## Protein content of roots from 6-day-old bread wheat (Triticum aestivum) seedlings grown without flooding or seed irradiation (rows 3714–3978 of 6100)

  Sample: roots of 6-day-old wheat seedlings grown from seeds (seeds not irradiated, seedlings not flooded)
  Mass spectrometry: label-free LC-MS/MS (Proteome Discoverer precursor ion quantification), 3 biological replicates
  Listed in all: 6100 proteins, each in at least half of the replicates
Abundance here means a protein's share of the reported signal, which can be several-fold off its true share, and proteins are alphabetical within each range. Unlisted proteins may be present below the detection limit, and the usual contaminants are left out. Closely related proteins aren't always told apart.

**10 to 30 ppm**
id	protein_name
A0A2P1AAS8	ABCF1a
A0A3B5Y7E1	Epimerase domain-containing protein
A0A3B5ZU90	Mitochondrial carnitine/acylcarnitine carrier-like protein
A0A3B6AX02	Growth-regulating factor
A0A3B6C526	Exo84_C domain-containing protein
A0A3B6EDE3	Bowman-Birk serine protease inhibitors family domain-containing protein
A0A3B6FHG9	Saposin B-type domain-containing protein
A0A3B6GX60	DUF1681 domain-containing protein
A0A3B6H583	Ubiquitin-like domain-containing protein
A0A3B6IQ64	Hyccin
A0A3B6IQ99	GOST seven transmembrane domain-containing protein
A0A3B6IQY6	ABC transporter B family member 25, mitochondrial
A0A3B6JF90	4HBT domain-containing protein
A0A3B6JG57	AAA domain-containing protein
A0A3B6JM69	Chloride conductance regulatory protein ICln
A0A3B6KKV1	UBC core domain-containing protein
A0A3B6KS89	DNA topoisomerase (ATP-hydrolyzing)
A0A3B6LWF0	Dihydrolipoamide acetyltransferase component of pyruvate dehydrogenase complex
A0A3B6MNM7	Uncharacterized protein
A0A3B6MYY0	YTH domain-containing protein
A0A3B6PQR2	MalT-like TPR region domain-containing protein
A0A3B6QGZ3	Foie-gras_1 domain-containing protein
A0A3B6RG09	Glycine-rich protein
A0A3B6RPD9	Uncharacterized protein
A0A3B6SD14	Esterase
A0A3B6SSP5	Peroxidase
A0A3B6TSG4	FYVE-type domain-containing protein
A0A3B6TZB7	DUF6598 domain-containing protein
A9U8F9	Alcohol dehydrogenase ADH3D
CAMPLR22A2D_LOCUS1074	Superoxide dismutase
CAMPLR22A2D_LOCUS1131	Genome assembly, chromosome: II
CAMPLR22A2D_LOCUS1134	Cysteine proteinase inhibitor
CAMPLR22A2D_LOCUS5675	Genome assembly, chromosome: II
CAMPLR22A2D_LOCUS5734	Peroxidase
hga4	Glycosyltransferase, HGA-like, putative,expressed
hir3	Hypersensitive induced reaction protein 3
LOC100037653	Fasciclin-like protein FLA24
LOC101290600	Glutathione transferase 2
LOC123038203	Tubulin gamma chain
LOC123039822	VWFA domain-containing protein
LOC123043982	Non-specific serine/threonine protein kinase
LOC123044165	Cytochrome c oxidase subunit
LOC123044469	Ribosomal_S13_N domain-containing protein
LOC123044623	Mitochondrial import inner membrane translocase subunit Tim21
LOC123045752	Plant intracellular Ras-group-related LRR protein 3
LOC123045772	galactinol--sucrose galactosyltransferase
LOC123046384	Serine carboxypeptidase-like 19
LOC123046466	Coatomer subunit epsilon
LOC123046562	Ubiquinol oxidase
LOC123046845	Chorein_N domain-containing protein
LOC123046964	DUF4005 domain-containing protein
LOC123047227	N-acetyltransferase domain-containing protein
LOC123047415	Fe2OG dioxygenase domain-containing protein
LOC123047446	DUF3700 domain-containing protein
LOC123049365	AB hydrolase-1 domain-containing protein
LOC123051182	Uncharacterized protein
LOC123051226	Cleavage/polyadenylation specificity factor A subunit C-terminal domain-containing protein
LOC123051364	Arogenate dehydratase
LOC123051887	Transcription regulator
LOC123052555	Agenet domain-containing protein
LOC123052772	ARID domain-containing protein
LOC123052887	GYF domain-containing protein
LOC123053766	Short-chain dehydrogenase/reductase
LOC123054457	RING-type E3 ubiquitin transferase
LOC123054938	DLH domain-containing protein
LOC123055012	Hexosyltransferase
LOC123058107	Delta(3)-Delta(2)-enoyl-CoA isomerase
LOC123058139	Uncharacterized protein
LOC123058354	Beta-glucosidase
LOC123060053	Mitochondrial glycoprotein family protein
LOC123060272	DUF1421 domain-containing protein
LOC123062497	Ureidoglycolate hydrolase
LOC123062767	CRAL-TRIO domain-containing protein
LOC123066247	Uncharacterized protein
LOC123067680	Ribosomal L1 domain-containing protein 1
LOC123068524	Dilute domain-containing protein
LOC123069086	Uncharacterized protein
LOC123069519	Germin-like protein
LOC123070093	ABC transporter domain-containing protein
LOC123070312	Uncharacterized protein
LOC123071006	AAA domain-containing protein
LOC123074288	Peroxidase
LOC123074725	Pathogen-related protein
LOC123077243	3-hydroxyacyl-CoA dehydrogenase
LOC123077583	Chloride channel protein
LOC123077869	VHS domain-containing protein
LOC123078054	WD_REPEATS_REGION domain-containing protein
LOC123078055	50S ribosomal protein L18
LOC123078115	HTH La-type RNA-binding domain-containing protein
LOC123078440	UDENN domain-containing protein
LOC123078832	Glycine cleavage system P protein
LOC123079014	MACPF domain-containing protein
LOC123079370	Uncharacterized protein
LOC123080062	NTF2 domain-containing protein
LOC123080154	Acyl-[acyl-carrier-protein] desaturase
LOC123080158	Hexosyltransferase
LOC123080323	CBS domain-containing protein
LOC123080420	Protein kinase domain-containing protein
LOC123080778	glycerol-1-phosphatase
LOC123084884	Phosphoserine aminotransferase
LOC123085122	Trehalose 6-phosphate phosphatase
LOC123085282	Chloride conductance regulatory protein ICln
LOC123085481	Arginine biosynthesis bifunctional protein ArgJ, chloroplastic
LOC123085962	RRM domain-containing protein
LOC123086483	Peroxidase
LOC123086638	Uridine kinase
LOC123087054	Chromatin-remodeling complex ATPase
LOC123089637	Cytochrome P450 73A33
LOC123090898	TOG domain-containing protein
LOC123091378	alcohol dehydrogenase
LOC123091417	non-specific serine/threonine protein kinase
LOC123091945	HP domain-containing protein
LOC123091950	Glutathione peroxidase
LOC123092037	t-SNARE coiled-coil homology domain-containing protein
LOC123092454	Asparagine synthetase [glutamine-hydrolyzing]
LOC123093140	Cytochrome b561 and DOMON domain-containing protein
LOC123093569	DNA polymerase delta small subunit
LOC123093602	Ubiquitin-like protein
LOC123093860	C2 NT-type domain-containing protein
LOC123093865	Branched-chain-amino-acid aminotransferase
LOC123094084	Protein kinase domain-containing protein
LOC123095944	PfkB domain-containing protein
LOC123095970	MPN domain-containing protein
LOC123096285	DNA polymerase
LOC123096853	J domain-containing protein
LOC123097526	Fumarate hydratase
LOC123097575	EF-hand domain-containing protein
LOC123097933	Ketoreductase domain-containing protein
LOC123098544	AAI domain-containing protein
LOC123098717	GRAM domain-containing protein
LOC123098740	CG-1 domain-containing protein
LOC123099128	Uncharacterized protein
LOC123099784	C2H2-type domain-containing protein
LOC123100631	L-gulonolactone oxidase
LOC123102599	Trafficking protein particle complex II-specific subunit 130 homolog
LOC123102643	Shikimate dehydrogenase
LOC123103698	TPR repeat-containing thioredoxin TDX
LOC123104522	WD_REPEATS_REGION domain-containing protein
LOC123104630	Trafficking protein particle complex subunit 2-like protein
LOC123104735	HMG box domain-containing protein
LOC123106054	Apyrase
LOC123106055	Acid phosphatase
LOC123107033	Uncharacterized protein
LOC123107468	Patatin
LOC123110477	Hcy-binding domain-containing protein
LOC123110735	non-specific serine/threonine protein kinase
LOC123111598	START domain-containing protein
LOC123111984	20 kDa chaperonin, chloroplastic
LOC123112830	Lon protease homolog 2, peroxisomal
LOC123112863	PLCXc domain-containing protein
LOC123112901	Alba domain-containing protein
LOC123114056	Glycosyltransferase
LOC123114072	Anthranilate synthase
LOC123114325	K Homology domain-containing protein
LOC123114651	Uncharacterized protein
LOC123118340	Transcription initiation factor IIF subunit alpha
LOC123119121	Phosphopyruvate hydratase
LOC123119795	J domain-containing protein
LOC123120095	WD_REPEATS_REGION domain-containing protein
LOC123121290	Cytochrome b5 heme-binding domain-containing protein
LOC123122080	RING-type E3 ubiquitin transferase
LOC123122091	Prefoldin subunit 5
LOC123122682	Arogenate dehydratase
LOC123122832	Beta-glucosidase
LOC123122919	SWIB domain-containing protein
LOC123123023	Citrate synthase
LOC123123360	DUF642 domain-containing protein
LOC123123548	zf-Tim10_DDP domain-containing protein
LOC123123846	Glutathione S-transferase
LOC123124104	Bet_v_1 domain-containing protein
LOC123125062	DOMON domain-containing protein
LOC123127986	Uncharacterized protein
LOC123128019	Uncharacterized protein
LOC123128237	KH domain-containing protein
LOC123128375	Palmitoyl-protein thioesterase 1
LOC123136473	glutathione transferase
LOC123139425	ENTH domain-containing protein
LOC123139652	F-box domain-containing protein
LOC123140778	ABC transporter domain-containing protein
LOC123140794	High-affinity nitrate transporter
LOC123142563	Nucleosome assembly protein
LOC123143221	Peptidase_S9 domain-containing protein
LOC123143439	Methyltransf_11 domain-containing protein
LOC123143536	ADP-ribosylation factor
LOC123143616	Proteasome subunit alpha type
LOC123143665	Glycosyltransferase 61 catalytic domain-containing protein
LOC123143698	Probable UDP-N-acetylglucosamine--peptide N-acetylglucosaminyltransferase SPINDLY
LOC123144048	Nop domain-containing protein
LOC123144291	Multidrug resistance protein
LOC123144605	DUF7894 domain-containing protein
LOC123144759	Eukaryotic translation initiation factor 2A
LOC123144786	Uncharacterized protein
LOC123145256	Protein CROWDED NUCLEI 1
LOC123145347	SAM_MT_RSMB_NOP domain-containing protein
LOC123145826	Diacylglycerol kinase
LOC123145838	VID27 domain-containing protein
LOC123148254	DUF1640 domain-containing protein
LOC123150111	Peroxidase
LOC123151125	Peroxidase
LOC123151931	Uncharacterized protein
LOC123152701	Pyr_redox_2 domain-containing protein
LOC123155979	NTP_transferase domain-containing protein
LOC123156212	Uncharacterized protein
LOC123156229	F-box domain-containing protein
LOC123156481	Gamma carbonic anhydrase 1, mitochondrial
LOC123157318	TPR_REGION domain-containing protein
LOC123157327	Peroxidase
LOC123157545	AAA domain-containing protein
LOC123157953	Abhydrolase_3 domain-containing protein
LOC123159322	Uncharacterized protein
LOC123159723	Endoplasmic reticulum transmembrane protein
LOC123161324	EF-hand domain-containing protein
LOC123161472	Cytochrome P450
LOC123162843	COP9 signalosome complex subunit 6
LOC123163979	Reticulon-like protein
LOC123164533	Uncharacterized protein
LOC123164803	DUF1716 domain-containing protein
LOC123164809	RanBD1 domain-containing protein
LOC123165017	C3H1-type domain-containing protein
LOC123165119	TOG domain-containing protein
LOC123165281	MSP domain-containing protein
LOC123165641	Pectate lyase superfamily protein domain-containing protein
LOC123165801	Vesicle-associated membrane protein 727
LOC123166677	Cellulose synthase-like protein D2
LOC123166949	UVR domain-containing protein
LOC123167324	Glutathione synthetase
LOC123167375	Protein kinase domain-containing protein
LOC123167458	AAI domain-containing protein
LOC123169574	Sucrose:fructan 6-fructosyltransferase
LOC123170071	4-hydroxyphenylacetaldehyde oxime monooxygenase
LOC123170388	Uncharacterized protein
LOC123172499	Protein RER1
LOC123179835	Uncharacterized protein
LOC123180116	Enoyl reductase (ER) domain-containing protein
LOC123180927	RRM domain-containing protein
LOC123180960	Inosine triphosphate pyrophosphatase
LOC123181645	PH domain-containing protein
LOC123182172	Fe2OG dioxygenase domain-containing protein
LOC123182274	Coatomer subunit zeta
LOC123182568	Transcription initiation factor IIF subunit beta
LOC123183261	J domain-containing protein
LOC123186691	Peroxidase
LOC123187044	Uncharacterized protein
LOC123188547	Uncharacterized protein
LOC123189586	Protein kinase domain-containing protein
LOC123190544	Peroxisome biogenesis protein 22
LOC606366	Glucan endo-1,3-beta-D-glucosidase
LOC778381	Histidine-containing phosphotransfer protein
NAC1	NAC domain protein
RPS12	Small ribosomal subunit protein uS12m
TRAES_3BF020300100CFD_c1	SGNH_hydro domain-containing protein
TRAES_3BF039300010CFD_c1	Uncharacterized protein
TRAES_3BF057900060CFD_c1	C3H1-type domain-containing protein
TRAES_3BF068500060CFD_c1	ThiF domain-containing protein
TRAES_3BF075800110CFD_c1	Glycylpeptide N-tetradecanoyltransferase
TRAES_3BF084900010CFD_c1	AB hydrolase-1 domain-containing protein
TRAES_3BF090300130CFD_c1	Calcyclin-binding protein
TRAES_3BF091900060CFD_c1	NAD(P)H dehydrogenase (quinone)
TRAES_3BF099200030CFD_c1	Vacuolar protein-sorting-associated protein 36
TRAES_3BF099900090CFD_c1	Uncharacterized protein
TRAES_3BF110600030CFD_c1	Uncharacterized protein
TRAES_3BF113800010CFD_c1	Glycosyltransferase family 92 protein
TRAES_3BF136200010CFD_c1	RNA polymerase subunit H/Rpb5 C-terminal domain-containing protein
TRAES_3BF161200030CFD_c1	L51_S25_CI-B8 domain-containing protein
W5BGD1	Imidazoleglycerol-phosphate dehydratase 2, chloroplastic